== Yersinia pestis hmsF (Haemin storage system, HmsF protein) ==

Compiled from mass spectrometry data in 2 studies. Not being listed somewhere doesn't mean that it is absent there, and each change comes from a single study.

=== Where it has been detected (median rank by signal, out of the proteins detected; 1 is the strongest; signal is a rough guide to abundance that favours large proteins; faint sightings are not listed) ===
  flea proventriculus (Yersinia pestis with Xenopsylla cheopis)	rank 170 of 1300 (1 study)
  cultured cells	rank 390 of 1600 (1 study)

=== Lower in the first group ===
  hdfR deletion vs wild type, grown at 21 °C, in Yersinia pestis KIM10+ grown in LB broth at 21 °C to mid-exponential phase: 2.5-fold (n=5)
  hdfR deletion vs wild type, grown at 37 °C, in Yersinia pestis KIM10+ grown in LB broth at 37 °C to mid-exponential phase: 2.5-fold (n=5)